## Garem1 GRB2-associated and regulator of MAPK protein, Mus musculus

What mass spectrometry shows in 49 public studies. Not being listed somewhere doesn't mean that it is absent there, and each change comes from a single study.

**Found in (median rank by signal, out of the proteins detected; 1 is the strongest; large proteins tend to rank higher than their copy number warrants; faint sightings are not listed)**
• cerebral cortex [rank 2500 of 7200 (3 studies, 1900 to 3300)]
• striatum [rank 2700 of 7000 (2 studies, 2000 to 3400)]
• midbrain [rank 2500 of 5100 (1 study)]
• blastocyst [rank 2400 of 4200 (1 study)]
• hippocampal neurons [rank 3700 of 8000 (1 study)]
• hippocampus [rank 3300 of 6000 (12 studies, middle half 2600 to 3700)]
• cortical neurons [rank 4100 of 8600 (1 study)]
• thalamus [rank 4700 of 8800 (1 study)]
• retina [rank 4300 of 7300 (1 study)]
• kidney [rank 4800 of 8200 (2 studies, 3300 to 6200)]
• brain [rank 4400 of 6900 (7 studies, 2800 to 5000)]
• liver [rank 4400 of 6900 (10 studies, middle half 3900 to 5200)]
• primary neurons [rank 5100 of 9200 (1 study)]
• hypothalamus [rank 4400 of 6300 (2 studies)]
• glomeruli [rank 5500 of 9700 (1 study)]

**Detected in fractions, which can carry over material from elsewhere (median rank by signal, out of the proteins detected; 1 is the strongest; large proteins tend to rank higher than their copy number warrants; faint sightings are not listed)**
• hippocampus, cytosol [rank 1900 of 7800 (1 study)]

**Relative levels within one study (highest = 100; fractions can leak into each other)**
• hippocampus 100, cerebral cortex 67, cerebellum 41

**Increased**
• blastocysts from C57BL/6J female x PWK/PhJ male mice, cultured in vitro from 8-cell embryos vs full-grown oocytes of C57BL/6J female mice | blastocyst vs full-grown oocyte | quantified only in Blastocyst (n=2)

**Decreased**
• EpCAM+ colonic epithelial cells sorted from distal colon of C57BL/6 mice | wild-type C. rodentium-attached cells (6 dpi) vs uninfected | 2.2× (n=3)
• EpCAM+ colonic epithelial cells sorted from distal colon of C57BL/6 mice | CRM12 C. rodentium-attached cells (6 dpi) vs uninfected | 2.1× (n=3)
• mouse embryonic stem cells (E14TG2a) differentiated towards epiblast-like cells | 48 h of epiblast-like cell induction vs untreated | 3× (n=4)
• cultured primary mouse mast cells | IL-4 and IL-33 vs untreated | 1.9× (n=4)
• cultured primary mouse mast cells | IgE, IL-4 and IL-33 vs untreated | 2× (n=4)
• spleen of C57BL/6J mice | 4 weeks vs 1 week of age | 2.1× (n=10)

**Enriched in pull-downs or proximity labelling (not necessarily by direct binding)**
• streptavidin pull-downs of TurboID-biotinylated proteins from hippocampus-cortex of adult C57BL/6J mice expressing TurboID in neurons after 5 days of biotin in drinking water | BIN1 isoform 1-TurboID vs cytosolic TurboID proximity labeling | 2.1× (n=9)

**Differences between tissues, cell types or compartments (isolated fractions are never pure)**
• Mus musculus | kidney vs brain | 1.6× lower (n=2)

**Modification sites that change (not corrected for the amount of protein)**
• S186 phosphorylation (Q3UFT3): hippocampus of 4-week-old mice | TrkC D240A;D242A knock-in vs wild type | 1.4× higher (n=4)
• S356 phosphorylation (Q3UFT3): cortex of 4-6 week-old mice | TrkC D240A;D242A knock-in vs wild type | 1.3× higher (n=4)
• S356 phosphorylation (Q3UFT3): quiescent primary lung fibroblasts from mice, grown to confluence in culture | 32 °C vs 37 °C, both in 350 mOsm/l medium | 1.4× higher (n=2)
• S609 phosphorylation (Q3UFT3): mouse embryonic stem cells (E14TG2a) differentiated towards epiblast-like cells | 1 h of epiblast-like cell induction vs untreated | 4.2× higher (n=4)
• S609 phosphorylation (Q3UFT3): mouse embryonic stem cells (E14TG2a) differentiated towards epiblast-like cells | 24 h of epiblast-like cell induction vs untreated | 4.7× higher (n=4)
• S609 phosphorylation (Q3UFT3): quiescent primary lung fibroblasts from mice, grown to confluence in culture | 32 °C vs 37 °C, both in 350 mOsm/l medium | 1.6× higher (n=2)
• S613 phosphorylation (Q3UFT3): mouse embryonic stem cells (E14TG2a) differentiated towards epiblast-like cells | 1 h of epiblast-like cell induction vs untreated | 4.2× higher (n=4)
• S613 phosphorylation (Q3UFT3): mouse embryonic stem cells (E14TG2a) differentiated towards epiblast-like cells | 24 h of epiblast-like cell induction vs untreated | 4.7× higher (n=4)
• S615 phosphorylation (Q3UFT3): cultured hippocampal neurons from mouse embryos (DIV21) | high KCl (56 mM, 5 min) vs low KCl (5.6 mM, 5 min) | 1.8× lower (n=4)
• Y453 phosphotyrosine (Q3UFT3): mouse NMuMG mammary epithelial cells stably expressing the indicated construct | Fgfr2 lacking exon 18 vs full-length Fgfr2 | 3× lower (n=3)
• Y74 phosphotyrosine (Q3UFT3): mouse NMuMG mammary epithelial cells stably expressing the indicated construct | Fgfr2 lacking exon 18 vs full-length Fgfr2 | 4.3× lower (n=3)